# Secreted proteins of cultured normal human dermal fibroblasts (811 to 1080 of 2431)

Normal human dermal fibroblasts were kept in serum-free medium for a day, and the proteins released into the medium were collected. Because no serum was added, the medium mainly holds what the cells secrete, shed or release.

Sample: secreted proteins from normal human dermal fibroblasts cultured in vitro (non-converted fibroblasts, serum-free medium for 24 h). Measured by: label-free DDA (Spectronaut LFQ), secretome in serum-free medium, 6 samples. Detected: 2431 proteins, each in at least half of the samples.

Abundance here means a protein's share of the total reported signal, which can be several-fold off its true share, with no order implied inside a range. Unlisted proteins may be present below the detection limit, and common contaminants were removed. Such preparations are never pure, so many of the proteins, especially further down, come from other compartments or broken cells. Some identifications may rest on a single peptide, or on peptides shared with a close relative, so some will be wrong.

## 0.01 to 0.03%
symbol	protein
AAMDC	Mth938 domain-containing protein
AARS1	Alanine--tRNA ligase, cytoplasmic
ABRACL	Costars family protein ABRACL
ACP1	Low molecular weight phosphotyrosine protein phosphatase
ADAMTS1	A disintegrin and metalloproteinase with thrombospondin motifs 1
ADSS2	Adenylosuccinate synthetase isozyme 2
AGA	N(4)-(beta-N-acetylglucosaminyl)-L-asparaginase
AGRN	Agrin
AHCY	Adenosylhomocysteinase
AHSA1	Activator of 90 kDa heat shock protein ATPase homolog 1
AIMP1	Aminoacyl tRNA synthase complex-interacting multifunctional protein 1
AK2	Adenylate kinase 2, mitochondrial
AKAP12	A-kinase anchor protein 12
ALAD	Delta-aminolevulinic acid dehydratase
ALCAM	CD166 antigen
AMPD2	AMP deaminase 2
ANGPT1	Angiopoietin-1
ANGPTL4	Angiopoietin-related protein 4
AP1M1	AP-1 complex subunit mu-1
AP2A1	AP-2 complex subunit alpha-1
APOD	Apolipoprotein D
ARHGAP17	Rho GTPase-activating protein 17
ARL3	ADP-ribosylation factor-like protein 3
ATOX1	Copper transport protein ATOX1
ATP5F1A	ATP synthase F(1) complex subunit alpha, mitochondrial
BAG3	BAG family molecular chaperone regulator 3
BAX	Apoptosis regulator BAX
BLVRA	Biliverdin reductase A
BLVRB	Flavin reductase (NADPH)
BMP1	Bone morphogenetic protein 1
C1QBP	Complement component 1 Q subcomponent-binding protein, mitochondrial
C1QTNF5	Complement C1q tumor necrosis factor-related protein 5
CAP2	Adenylyl cyclase-associated protein 2
CAPN1	Calpain-1 catalytic subunit
CAPRIN1	Caprin-1
CARHSP1	Calcium-regulated heat-stable protein 1
CCT7	T-complex protein 1 subunit eta
CD151	CD151 antigen
CD81	CD81 antigen
CDC37	Hsp90 co-chaperone Cdc37
CDH13	Cadherin-13
CFH	Complement factor H
CHST14	Carbohydrate sulfotransferase 14
CKAP4	Cytoskeleton-associated protein 4
CNTN3	Contactin-3
COPB2	Coatomer subunit beta'
COPS3	COP9 signalosome complex subunit 3
COPS4	COP9 signalosome complex subunit 4
COX5B	Cytochrome c oxidase subunit 5B, mitochondrial
CRABP2	Cellular retinoic acid-binding protein 2
CRIP2	Cysteine-rich protein 2
CRK	Adapter molecule crk
CTSC	Dipeptidyl peptidase 1
CTSS	Cathepsin S
DARS1	Aspartate--tRNA ligase, cytoplasmic
DBN1	Drebrin
DCBLD2	Discoidin, CUB and LCCL domain-containing protein 2
DCTN3	Dynactin subunit 3
DDAH2	Putative hydrolase DDAH2
DDB1	DNA damage-binding protein 1
DLD	Dihydrolipoyl dehydrogenase, mitochondrial
DMKN	Dermokine
DNAJB11	DnaJ homolog subfamily B member 11
DNAJC3	DnaJ homolog subfamily C member 3
DNAJC8	DnaJ homolog subfamily C member 8
DST	Dystonin
DYNC1I2	Cytoplasmic dynein 1 intermediate chain 2
DYNC1LI1	Cytoplasmic dynein 1 light intermediate chain 1
DYNC1LI2	Cytoplasmic dynein 1 light intermediate chain 2
DYNLL2	Dynein light chain 2, cytoplasmic
EFTUD2	116 kDa U5 small nuclear ribonucleoprotein component
EIF1AY/EIF1AX	Eukaryotic translation initiation factor 1A, Y-chromosomal
EIF3A	Eukaryotic translation initiation factor 3 subunit A
EIF3J	Eukaryotic translation initiation factor 3 subunit J
ELN	Elastin
ELOB	Elongin-B
EML2	Echinoderm microtubule-associated protein-like 2
EPB41L1	Band 4.1-like protein 1
EPB41L2	Erythrocyte membrane protein band 4.1 like 2
ERH	Enhancer of rudimentary homolog
ESYT1	Extended synaptotagmin-1
EXT1	Exostosin-1
EXT2	Exostosin-2
FAH	Fumarylacetoacetase
FBLN7	Fibulin-7
FBN2	Fibrillin-2
FERMT2	Fermitin family homolog 2
FH	Fumarate hydratase, mitochondrial
FKBP4	Peptidyl-prolyl cis-trans isomerase FKBP4
FST	Follistatin
FUCA1	Tissue alpha-L-fucosidase
FUS	RNA-binding protein FUS
GAA	Lysosomal alpha-glucosidase
GALNT10	Polypeptide N-acetylgalactosaminyltransferase 10
GDF15	Growth/differentiation factor 15
GDI1	Rab GDP dissociation inhibitor alpha
GGCT	Gamma-glutamylcyclotransferase
GLA	Alpha-galactosidase A
GLG1	Golgi apparatus protein 1
GLOD4	Glyoxalase domain-containing protein 4
GNPDA1	Glucosamine-6-phosphate deaminase 1
GORASP2	Golgi reassembly-stacking protein 2
GUSB	Beta-glucuronidase
HAGH	Hydroxyacylglutathione hydrolase, mitochondrial
HEBP2	Heme-binding protein 2
HGS	Hepatocyte growth factor-regulated tyrosine kinase substrate
HMGB1	High mobility group protein B1
HNRNPA3	Heterogeneous nuclear ribonucleoprotein A3
HNRNPH1	Heterogeneous nuclear ribonucleoprotein H
HNRNPH3	Heterogeneous nuclear ribonucleoprotein H3
HNRNPK	Heterogeneous nuclear ribonucleoprotein K
HOMER3	Homer protein homolog 3
HSPD1	60 kDa heat shock protein, mitochondrial
HUWE1	E3 ubiquitin-protein ligase HUWE1
HYOU1	Hypoxia up-regulated protein 1
IAH1	Isoamyl acetate-hydrolyzing esterase 1 homolog
IDUA	Alpha-L-iduronidase
IGF2R	Cation-independent mannose-6-phosphate receptor
IGFBP5	Insulin-like growth factor-binding protein 5
IL6	Interleukin-6
IL6ST	Interleukin-6 receptor subunit beta
ISG15	Ubiquitin-like protein ISG15
ITSN1	Intersectin-1
IVL	Involucrin
KARS1	Lysine--tRNA ligase
KHSRP	Far upstream element-binding protein 2
KIF5B	Kinesin-1 heavy chain
KITLG	Kit ligand
KTN1	Kinectin
LAMA1	Laminin subunit alpha-1
LAMTOR5	Ragulator complex protein LAMTOR5
LIMA1	LIM domain and actin-binding protein 1
LMAN1	Protein ERGIC-53
LMNB2	Lamin-B2
LRPAP1	Alpha-2-macroglobulin receptor-associated protein
LTA4H	Leukotriene A-4 hydrolase
LTBP1	Latent-transforming growth factor beta-binding protein 1
LUZP1	Leucine zipper protein 1
MACF1	Microtubule actin crosslinking factor 1
MAPK14	Mitogen-activated protein kinase 14
MET	Hepatocyte growth factor receptor
METRNL	Meteorin-like protein
MTDH	Protein LYRIC
MYH10	Myosin-10
NACA	Nascent polypeptide-associated complex subunit alpha, muscle-specific form
NARS1	Asparagine--tRNA ligase, cytoplasmic
NAXE	NAD(P)H-hydrate epimerase
NDRG1	Protein NDRG1
NENF	Neudesin
NES	Nestin
NEXN	Nexilin
NHERF2	Na(+)/H(+) exchange regulatory cofactor NHE-RF2
NMT1	Glycylpeptide N-tetradecanoyltransferase 1
NPC1	NPC intracellular cholesterol transporter 1
NSFL1C	NSFL1 cofactor p47
NUDC	Nuclear migration protein nudC
OLA1	Obg-like ATPase 1
P4HA1	Prolyl 4-hydroxylase subunit alpha-1
P4HA2	Prolyl 4-hydroxylase subunit alpha-2
PA2G4	Proliferation-associated protein 2G4
PABPC4	Polyadenylate-binding protein 4
PAFAH1B2	Platelet-activating factor acetylhydrolase IB subunit alpha2
PAK2	Serine/threonine-protein kinase PAK 2
PALLD	Palladin
PARVA	Alpha-parvin
PCDHGA12	Protocadherin gamma-A12
PCNA	Proliferating cell nuclear antigen
PDAP1	28 kDa heat- and acid-stable phosphoprotein
PDLIM2	PDZ and LIM domain protein 2
PDLIM4	PDZ and LIM domain protein 4
PDLIM5	PDZ and LIM domain protein 5
PFDN2	Prefoldin subunit 2
PFDN6	Prefoldin subunit 6
PGM3	Phosphoacetylglucosamine mutase
PHGDH	D-3-phosphoglycerate dehydrogenase
PLEKHO2	Pleckstrin homology domain-containing family O member 2
PLXNA3	Plexin-A3
PNP	Purine nucleoside phosphorylase
POFUT2	GDP-fucose protein O-fucosyltransferase 2
POGLUT3	Protein O-glucosyltransferase 3
PPP1R12A	Protein phosphatase 1 regulatory subunit 12A
PPT1	Palmitoyl-protein thioesterase 1
PREP	Prolyl endopeptidase
PRKAR1A	cAMP-dependent protein kinase type I-alpha regulatory subunit
PRNP	Major prion protein
PSMC1	26S proteasome regulatory subunit 4
PSMC2	26S proteasome regulatory subunit 7
PSMC3	26S proteasome regulatory subunit 6A
PSMC4	26S proteasome regulatory subunit 6B
PSMD11	26S proteasome non-ATPase regulatory subunit 11
PSMD6	26S proteasome non-ATPase regulatory subunit 6
PSMD8	26S proteasome non-ATPase regulatory subunit 8
PSMD9	26S proteasome non-ATPase regulatory subunit 9
PSME3	Proteasome activator complex subunit 3
PTGES3	Prostaglandin E synthase 3
PTGR1	Prostaglandin reductase 1
PTPA	Serine/threonine-protein phosphatase 2A activator
PTPRK	Receptor-type tyrosine-protein phosphatase kappa
RAB10	Ras-related protein Rab-10
RABIF	Guanine nucleotide exchange factor MSS4
RAC2/RAC1	Ras-related C3 botulinum toxin substrate 2
RBBP4	Histone-binding protein RBBP4
RBM8A	RNA-binding protein 8A
RCN2	Reticulocalbin-2
RECK	Reversion-inducing cysteine-rich protein with Kazal motifs
RO60	RNA-binding protein RO60
RPL18	Large ribosomal subunit protein eL18
RPL19	Large ribosomal subunit protein eL19
RPL3	Large ribosomal subunit protein uL3
RPS10-NUDT3	diphosphoinositol-polyphosphate diphosphatase
RPS11	Small ribosomal subunit protein uS17
RPS14	Small ribosomal subunit protein uS11
RPS26	Small ribosomal subunit protein eS26
RPS3A	Small ribosomal subunit protein eS1
RPS5	Small ribosomal subunit protein uS7
RTRAF	RNA transcription, translation and transport factor protein
SCG2	Secretogranin-2
SCP2	Sterol carrier protein 2
SEC13	Protein SEC13 homolog
SELENBP1	Methanethiol oxidase
SELENOM	Selenoprotein M
SEPTIN9	Septin-9
SERBP1	SERPINE1 mRNA-binding protein 1
SF3A1	Splicing factor 3A subunit 1
SFPQ	Splicing factor, proline- and glutamine-rich
SFRP1	Secreted frizzled-related protein 1
SH3KBP1	SH3 domain-containing kinase-binding protein 1
SLIT3	Slit homolog 3 protein
SLK	STE20-like serine/threonine-protein kinase
SNRPD3	Small nuclear ribonucleoprotein Sm D3
SPAG9	C-Jun-amino-terminal kinase-interacting protein 4
SSC5D	Soluble scavenger receptor cysteine-rich domain-containing protein SSC5D
STAM	Signal transducing adapter molecule 1
STOM	Stomatin
STRAP	Serine-threonine kinase receptor-associated protein
SULF1	Extracellular sulfatase Sulf-1
SVEP1	Sushi, von Willebrand factor type A, EGF and pentraxin domain-containing protein 1
SWAP70	Switch-associated protein 70
TARS1	Threonine--tRNA ligase 1, cytoplasmic
TBCB	Tubulin-folding cofactor B
TFPI	Tissue factor pathway inhibitor
TGFB1	Transforming growth factor beta-1 proprotein
TGM2	Protein-glutamine gamma-glutamyltransferase 2
THBS3	Thrombospondin-3
TMED5	Transmembrane emp24 domain-containing protein 5
TMEM119	Transmembrane protein 119
TNFAIP6	Tumor necrosis factor-inducible gene 6 protein
TOM1	Target of Myb1 membrane trafficking protein
TOM1L2	TOM1-like protein 2
TOR1B	Torsin-1B
TRIM28	Transcription intermediary factor 1-beta
TRIOBP	TRIO and F-actin-binding protein
TSNAX	Translin-associated protein X
TUBB6	Tubulin beta-6 chain
TWF1	Twinfilin-1
TXNL1	Thioredoxin-like protein 1
UAP1	UDP-N-acetylhexosamine pyrophosphorylase
UBE2I	SUMO-conjugating enzyme UBC9
UBE2V1	Ubiquitin-conjugating enzyme E2 variant 1
UGGT1	UDP-glucose:glycoprotein glucosyltransferase 1
USP5	Ubiquitin carboxyl-terminal hydrolase 5
VAPA	Vesicle-associated membrane protein-associated protein A
VARS1	Valine--tRNA ligase
VBP1	Prefoldin subunit 3
VPS29	Vacuolar protein sorting-associated protein 29
XPNPEP1	Xaa-Pro aminopeptidase 1
XPO1	Exportin-1
XRCC5	X-ray repair cross-complementing protein 5
XYLT1	Xylosyltransferase 1
YAP1	Transcriptional coactivator YAP1